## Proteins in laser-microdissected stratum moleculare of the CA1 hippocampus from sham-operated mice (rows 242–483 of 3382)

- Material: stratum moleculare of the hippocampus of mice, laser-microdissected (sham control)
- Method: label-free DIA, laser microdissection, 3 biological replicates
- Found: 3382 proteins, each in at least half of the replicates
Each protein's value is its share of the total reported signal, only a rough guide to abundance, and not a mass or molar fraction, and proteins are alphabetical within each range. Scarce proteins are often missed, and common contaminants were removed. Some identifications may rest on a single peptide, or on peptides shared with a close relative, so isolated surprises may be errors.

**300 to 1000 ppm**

| Gene | Accession | Name |
| --- | --- | --- |
| Abat | P61922 | 4-aminobutyrate aminotransferase, mitochondrial |
| Abi1 | Q8CBW3 | Abl interactor 1 |
| Acat1 | Q8QZT1 | Acetyl-CoA acetyltransferase, mitochondrial |
| Acot13 | Q9CQR4 | Acyl-coenzyme A thioesterase 13 |
| Actr1b | Q8R5C5 | Beta-centractin |
| Actr3b | Q641P0 | Actin-related protein 3B |
| Add1 | Q9QYC0 | Alpha-adducin |
| Add3 | Q9QYB5 | Gamma-adducin |
| Aftph | Q80WT5 | Aftiphilin |
| Ahcyl1 | Q80SW1 | S-adenosylhomocysteine hydrolase-like protein 1 |
| Ahcyl2 | Q68FL4 | Putative adenosylhomocysteinase 3 |
| Akr1b1 | P45376 | Aldo-keto reductase family 1 member B1 |
| Aldh6a1 | Q9EQ20 | Methylmalonate-semialdehyde/malonate-semialdehyde dehydrogenase [acylating], mitochondrial |
| Ank2 | Q8C8R3 | Ankyrin-2 |
| Anks1b | Q8BIZ1 | Ankyrin repeat and sterile alpha motif domain-containing protein 1B |
| Anxa5 | P48036 | Annexin A5 |
| Ap1b1 | O35643 | AP-1 complex subunit beta-1 |
| Arhgef2 | Q60875 | Rho guanine nucleotide exchange factor 2 |
| Armc1 | Q9D7A8 | Armadillo repeat-containing protein 1 |
| Arpc2 | Q9CVB6 | Actin-related protein 2/3 complex subunit 2 |
| Arpc5l | Q9D898 | Actin-related protein 2/3 complex subunit 5-like protein |
| Asrgl1 | Q8C0M9 | Isoaspartyl peptidase/L-asparaginase |
| Ass1 | P16460 | Argininosuccinate synthase |
| Atox1 | O08997 | Copper transport protein ATOX1 |
| Atp5f1e | P56382 | ATP synthase F(1) complex subunit epsilon, mitochondrial |
| Atp5mk | Q78IK2 | ATP synthase F(0) complex subunit k, mitochondrial |
| Atp5pf | P97450 | ATP synthase peripheral stalk subunit F6, mitochondrial |
| Atp6ap1 | Q9R1Q9 | V-type proton ATPase subunit S1 |
| Atp6v1c1 | Q9Z1G3 | V-type proton ATPase subunit C 1 |
| Atp6v1d | P57746 | V-type proton ATPase subunit D |
| Atp6v1f | Q9D1K2 | V-type proton ATPase subunit F |
| Atp6v1h | Q8BVE3 | V-type proton ATPase subunit H |
| B4galnt2 | Q09199 | Beta-1,4 N-acetylgalactosaminyltransferase 2 |
| Baiap2 | Q8BKX1 | BAR/IMD domain-containing adapter protein 2 |
| Bdh1 | Q80XN0 | D-beta-hydroxybutyrate dehydrogenase, mitochondrial |
| Bin1 | O08539 | Myc box-dependent-interacting protein 1 |
| Bsn | O88737 | Protein bassoon |
| Cacna2d1 | O08532 | Voltage-dependent calcium channel subunit alpha-2/delta-1 |
| Cacng8 | Q8VHW2 | Voltage-dependent calcium channel gamma-8 subunit |
| Cadm3 | Q99N28 | Cell adhesion molecule 3 |
| Calr | P14211 | Calreticulin |
| Cand1 | Q6ZQ38 | Cullin-associated NEDD8-dissociated protein 1 |
| Cap2 | Q9CYT6 | Adenylyl cyclase-associated protein 2 |
| Cbr1 | P48758 | Carbonyl reductase [NADPH] 1 |
| Cct3 | P80318 | T-complex protein 1 subunit gamma |
| Cct5 | P80316 | T-complex protein 1 subunit epsilon |
| Cct8 | P42932 | T-complex protein 1 subunit theta |
| Cdh2 | P15116 | Cadherin-2 |
| Chchd3 | Q9CRB9 | MICOS complex subunit Mic19 |
| Chchd6 | Q91VN4 | MICOS complex subunit Mic25 |
| Clta | O08585 | Clathrin light chain A |
| Cltb | Q6IRU5 | Clathrin light chain B |
| Cndp2 | Q9D1A2 | Cytosolic non-specific dipeptidase |
| Cnp | P16330 | 2',3'-cyclic-nucleotide 3'-phosphodiesterase |
| Cnrip1 | Q5M8N0 | CB1 cannabinoid receptor-interacting protein 1 |
| Cntnap1 | O54991 | Contactin-associated protein 1 |
| Coro1b | Q9WUM3 | Coronin-1B |
| Cotl1 | Q9CQI6 | Coactosin-like protein |
| Cox7c | P17665 | Cytochrome c oxidase subunit 7C, mitochondrial |
| Cpne9/Cpne5/Cpne8 | Q1RLL3 | Copine-9 |
| Ctbp1 | O88712 | C-terminal-binding protein 1 |
| Ctbp2 | P56546 | C-terminal-binding protein 2 |
| Cttn | Q60598 | Src substrate cortactin |
| Cyb5b | Q9CQX2 | Cytochrome b5 type B |
| Cyc1 | Q9D0M3 | Cytochrome c1, heme protein, mitochondrial |
| Cyfip1 | Q7TMB8 | Cytoplasmic FMR1-interacting protein 1 |
| Dab2ip | Q3UHC7 | Disabled homolog 2-interacting protein |
| Dbn1 | Q9QXS6 | Drebrin |
| Dbnl | Q62418 | Drebrin-like protein |
| Dclk1 | Q9JLM8 | Serine/threonine-protein kinase DCLK1 |
| Ddt | O35215 | D-dopachrome decarboxylase |
| Diras2 | Q5PR73 | GTP-binding protein Di-Ras2 |
| Dlg2 | Q91XM9 | Disks large homolog 2 |
| Dlg3 | P70175 | Disks large homolog 3 |
| Dlg4 | Q62108 | Disks large homolog 4 |
| Dmtn | Q9WV69 | Dematin |
| Dmxl2 | Q8BPN8 | DmX-like protein 2 |
| Dock4 | P59764 | Dedicator of cytokinesis protein 4 |
| Dpysl3 | Q62188 | Dihydropyrimidinase-related protein 3 |
| Dync1h1 | Q9JHU4 | Cytoplasmic dynein 1 heavy chain 1 |
| Dynlrb1 | P62627 | Dynein light chain roadblock-type 1 |
| Eef2 | P58252 | Elongation factor 2 |
| Eif4a1 | P60843 | Eukaryotic initiation factor 4A-I |
| Eif4b | Q8BGD9 | Eukaryotic translation initiation factor 4B |
| Elob | P62869 | Elongin-B |
| Epb41l1 | Q9Z2H5 | Band 4.1-like protein 1 |
| Epb41l3 | Q9WV92 | Band 4.1-like protein 3 |
| Fabp5 | Q05816 | Fatty acid-binding protein 5 |
| Fbxo2 | Q80UW2 | F-box only protein 2 |
| Fh | P97807 | Fumarate hydratase, mitochondrial |
| Fscn1 | Q61553 | Fascin |
| Fth1 | P09528 | Ferritin heavy chain |
| Fxyd1 | Q9Z239 | Phospholemman |
| Gap43 | P06837 | Neuromodulin |
| Gda | Q9R111 | Guanine deaminase |
| Gdi1 | P50396 | Rab GDP dissociation inhibitor alpha |
| Glo1 | Q9CPU0 | Lactoylglutathione lyase |
| Gnai1 | B2RSH2 | Guanine nucleotide-binding protein G(i) subunit alpha-1 |
| Gnaq | P21279 | Guanine nucleotide-binding protein G(q) subunit alpha |
| Gphn | Q8BUV3 | Gephyrin |
| Grin1 | P35438 | Glutamate receptor ionotropic, NMDA 1 |
| Gsta4 | P24472 | Glutathione S-transferase A4 |
| Gstm1 | P10649 | Glutathione S-transferase Mu 1 |
| Gstm5 | P48774 | Glutathione S-transferase Mu 5 |
| H1-3 | P43277 | Histone H1.3 |
| H1-4 | P43274 | Histone H1.4 |
| Homer1 | Q9Z2Y3 | Homer protein homolog 1 |
| Hspa12a | Q8K0U4 | Heat shock 70 kDa protein 12A |
| Hspa4 | Q61316 | Heat shock 70 kDa protein 4 |
| Hspa4l | P48722 | Heat shock 70 kDa protein 4L |
| Hspa5 | P20029 | Endoplasmic reticulum chaperone BiP |
| Hspa9 | P38647 | Stress-70 protein, mitochondrial |
| Idh2 | P54071 | Isocitrate dehydrogenase [NADP], mitochondrial |
| Idh3g | P70404 | Isocitrate dehydrogenase [NAD] subunit gamma 1, mitochondrial |
| Impa1 | O55023 | Inositol monophosphatase 1 |
| Iqsec1 | Q8R0S2 | IQ motif and SEC7 domain-containing protein 1 |
| Iqsec2 | Q5DU25 | IQ motif and SEC7 domain-containing protein 2 |
| Itpka | Q8R071 | Inositol-trisphosphate 3-kinase A |
| Kif2a | P28740 | Kinesin-like protein KIF2A |
| Kmt2a | P55200 | Histone-lysine N-methyltransferase 2A |
| Kpnb1 | P70168 | Importin subunit beta-1 |
| Letm1 | Q9Z2I0 | Mitochondrial proton/calcium exchanger protein |
| Lin7a | Q8JZS0 | Protein lin-7 homolog A |
| Mag | P20917 | Myelin-associated glycoprotein |
| Mal2 | Q8BI08 | Protein MAL2 |
| Map2k1 | P31938 | Dual specificity mitogen-activated protein kinase kinase 1 |
| Map4 | P27546 | Microtubule-associated protein 4 |
| Map6d1 | Q14BB9 | MAP6 domain-containing protein 1 |
| Mapre3 | Q6PER3 | Microtubule-associated protein RP/EB family member 3 |
| Mog | Q61885 | Myelin-oligodendrocyte glycoprotein |
| Mtch2 | Q791V5 | Mitochondrial carrier homolog 2 |
| Myh10 | Q61879 | Myosin-10 |
| Myl12b | Q3THE2 | Myosin regulatory light chain 12B |
| Myl6 | Q60605 | Myosin light polypeptide 6 |
| Myo5a | Q99104 | Unconventional myosin-Va |
| Napg | Q9CWZ7 | Gamma-soluble NSF attachment protein |
| Ndufa10 | Q99LC3 | NADH dehydrogenase [ubiquinone] 1 alpha subcomplex subunit 10, mitochondrial |
| Ndufa13 | Q9ERS2 | NADH dehydrogenase [ubiquinone] 1 alpha subcomplex subunit 13 |
| Ndufa3 | Q9CQ91 | NADH dehydrogenase [ubiquinone] 1 alpha subcomplex subunit 3 |
| Ndufa4 | Q62425 | Cytochrome c oxidase subunit NDUFA4 |
| Ndufa9 | Q9DC69 | NADH dehydrogenase [ubiquinone] 1 alpha subcomplex subunit 9, mitochondrial |
| Ndufb3 | Q9CQZ6 | NADH dehydrogenase [ubiquinone] 1 beta subcomplex subunit 3 |
| Ndufb8 | Q9D6J5 | NADH dehydrogenase [ubiquinone] 1 beta subcomplex subunit 8, mitochondrial |
| Ndufc2 | Q9CQ54 | NADH dehydrogenase [ubiquinone] 1 subunit C2 |
| Ndufs2 | Q91WD5 | NADH dehydrogenase [ubiquinone] iron-sulfur protein 2, mitochondrial |
| Necap1 | Q9CR95 | Adaptin ear-binding coat-associated protein 1 |
| Nedd8 | P29595 | Ubiquitin-like protein NEDD8 |
| Negr1 | Q80Z24 | Neuronal growth regulator 1 |
| Npepps | Q11011 | Puromycin-sensitive aminopeptidase |
| Nptx1 | Q62443 | Neuronal pentraxin-1 |
| Nras | P08556 | GTPase NRas |
| Nrcam | Q810U4 | Neuronal cell adhesion molecule |
| Nsfl1c | Q9CZ44 | NSFL1 cofactor p47 |
| Nt5dc3 | Q3UHB1 | 5'-nucleotidase domain-containing protein 3 |
| Ola1 | Q9CZ30 | Obg-like ATPase 1 |
| Olfm1 | O88998 | Noelin |
| Otub1 | Q7TQI3 | Ubiquitin thioesterase OTUB1 |
| Oxr1 | Q4KMM3 | Oxidation resistance protein 1 |
| Pc | Q05920 | Pyruvate carboxylase, mitochondrial |
| Pcbp1 | P60335 | Poly(rC)-binding protein 1 |
| Pcca | Q91ZA3 | Propionyl-CoA carboxylase alpha chain, mitochondrial |
| Pdhx | Q8BKZ9 | Pyruvate dehydrogenase protein X component, mitochondrial |
| Pdia3 | P27773 | Protein disulfide-isomerase A3 |
| Pdxp | P60487 | Chronophin |
| Pea15 | Q62048 | Astrocytic phosphoprotein PEA-15 |
| Pfkm | P47857 | ATP-dependent 6-phosphofructokinase, muscle type |
| Pfn1 | P62962 | Profilin-1 |
| Pgm1 | Q9D0F9 | Phosphoglucomutase-1 |
| Pgm2l1 | Q8CAA7 | Glucose 1,6-bisphosphate synthase |
| Pgp | Q8CHP8 | Glycerol-3-phosphate phosphatase |
| Pgrmc1 | O55022 | Membrane-associated progesterone receptor component 1 |
| Phb1 | P67778 | Prohibitin 1 |
| Phb2 | O35129 | Prohibitin-2 |
| Phf20l1 | Q8CCJ9 | PHD finger protein 20-like protein 1 |
| Phf24 | Q80TL4 | PHD finger protein 24 |
| Phgdh | Q61753 | D-3-phosphoglycerate dehydrogenase |
| Pi4ka | E9Q3L2 | Phosphatidylinositol 4-kinase alpha |
| Plcb1 | Q9Z1B3 | 1-phosphatidylinositol 4,5-bisphosphate phosphodiesterase beta-1 |
| Pmpcb | Q9CXT8 | Mitochondrial-processing peptidase subunit beta |
| Ppa1 | Q9D819 | Inorganic pyrophosphatase |
| Ppp2cb | P62715 | Serine/threonine-protein phosphatase 2A catalytic subunit beta isoform |
| Ppp3r1 | Q63810 | Calcineurin subunit B type 1 |
| Prdx3 | P20108 | Thioredoxin-dependent peroxide reductase, mitochondrial |
| Prkacb | P68181 | cAMP-dependent protein kinase catalytic subunit beta |
| Prkcb | P68404 | Protein kinase C beta type |
| Prkcg | P63318 | Protein kinase C gamma type |
| Prrt2 | E9PUL5 | Proline-rich transmembrane protein 2 |
| Psap | Q61207 | Prosaposin |
| Psma1 | Q9R1P4 | Proteasome subunit alpha type-1 |
| Ptk2b | Q9QVP9 | Protein-tyrosine kinase 2-beta |
| Pygb | Q8CI94 | Glycogen phosphorylase, brain form |
| Rab14 | Q91V41 | Ras-related protein Rab-14 |
| Rab1a | P62821 | Ras-related protein Rab-1A |
| Rab3c | P62823 | Ras-related protein Rab-3C |
| Rab5a | Q9CQD1 | Ras-related protein Rab-5A |
| Rab6b | P61294 | Ras-related protein Rab-6B |
| Rab7a | P51150 | Ras-related protein Rab-7a |
| Rap2a | Q80ZJ1 | Ras-related protein Rap-2a |
| Rap2b | P61226 | Ras-related protein Rap-2b |
| Rasal1 | Q9Z268 | RasGAP-activating-like protein 1 |
| Rida | P52760 | 2-iminobutanoate/2-iminopropanoate deaminase |
| Rogdi | Q3TDK6 | Protein rogdi homolog |
| Rph3a | P47708 | Rabphilin-3A |
| Rtn4 | Q99P72 | Reticulon-4 |
| Samm50 | Q8BGH2 | Sorting and assembly machinery component 50 homolog |
| Scrn1 | Q9CZC8 | Secernin-1 |
| Sdha | Q8K2B3 | Succinate dehydrogenase [ubiquinone] flavoprotein subunit, mitochondrial |
| Sdhb | Q9CQA3 | Succinate dehydrogenase [ubiquinone] iron-sulfur subunit, mitochondrial |
| Septin3 | Q9Z1S5 | Neuronal-specific septin-3 |
| Septin7 | O55131 | Septin-7 |
| Setx | A2AKX3 | Probable helicase senataxin |
| Sh3bgrl | Q9JJU8 | Adapter Sh3bgrl |
| Sh3glb2 | Q8R3V5 | Endophilin-B2 |
| Shisa6 | Q3UH99 | Protein shisa-6 |
| Shisa7 | Q8C3Q5 | Protein shisa-7 |
| Sirpa | P97797 | Tyrosine-protein phosphatase non-receptor type substrate 1 |
| Skp1 | Q9WTX5 | S-phase kinase-associated protein 1 |
| Slc25a3 | Q8VEM8 | Solute carrier family 25 member 3 |
| Slc8a2 | Q8K596 | Sodium/calcium exchanger 2 |
| Sod2 | P09671 | Superoxide dismutase [Mn], mitochondrial |
| Srcin1 | Q9QWI6 | SRC kinase signaling inhibitor 1 |
| Stx1a | O35526 | Syntaxin-1A |
| Suclg1 | Q9WUM5 | Succinate--CoA ligase [ADP/GDP-forming] subunit alpha, mitochondrial |
| Sv2b | Q8BG39 | Synaptic vesicle glycoprotein 2B |
| Syn2 | Q64332 | Synapsin-2 |
| Syngr3 | Q8R191 | Synaptogyrin-3 |
| Syt5 | Q9R0N5 | Synaptotagmin-5 |
| Tcp1 | P11983 | T-complex protein 1 subunit alpha |
| Timm10 | P62073 | Mitochondrial import inner membrane translocase subunit Tim10 |
| Timm9 | Q9WV98 | Mitochondrial import inner membrane translocase subunit Tim9 |
| Tppp | Q7TQD2 | Tubulin polymerization-promoting protein |
| Tubb2b | Q9CWF2 | Tubulin beta-2B chain |
| Tufm | Q8BFR5 | Elongation factor Tu, mitochondrial |
| Txn | P10639 | Thioredoxin |
| Uqcr10 | Q8R1I1 | Cytochrome b-c1 complex subunit 9 |
| Uqcrh | P99028 | Cytochrome b-c1 complex subunit 6, mitochondrial |
| Usp5 | P56399 | Ubiquitin carboxyl-terminal hydrolase 5 |
| Vcan | Q62059 | Versican core protein |
| Vps35 | Q9EQH3 | Vacuolar protein sorting-associated protein 35 |
| Vsnl1 | P62761 | Visinin-like protein 1 |
| Vta1 | Q9CR26 | Vacuolar protein sorting-associated protein VTA1 homolog |
| Wfs1 | P56695 | Wolframin |